## Exodeoxyribonuclease I (sbcB) in Pseudomonas aeruginosa

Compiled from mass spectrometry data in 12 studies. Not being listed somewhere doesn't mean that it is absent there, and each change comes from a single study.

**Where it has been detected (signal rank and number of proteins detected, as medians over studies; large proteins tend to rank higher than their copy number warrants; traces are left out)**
cultured cells (Pseudomonas aeruginosa with Pseudomonas phage phiKZ)  rank 1000 of 3300 (1 study)
cultured cells (Pseudomonas aeruginosa with Pseudomonas phage WCHPA-P1)  rank 1200 of 3400 (1 study)
cultured cells  rank 1300 of 3000 (11 studies, middle half 1100 to 1500)

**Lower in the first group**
Pseudomonas aeruginosa clinical isolate LESB58 grown in cation-adjusted Mueller-Hinton broth; carbenicillin (4 h) vs untreated 4 h control: 1.7× (n=4)
Pseudomonas aeruginosa cultured in LB medium to early stationary phase; oxaborole-resistant mutant 10 vs wild type: 1.6× (n=4)
Pseudomonas aeruginosa cultured in LB medium to early stationary phase; oxaborole-resistant mutant 11 vs wild type: 1.5× (n=4)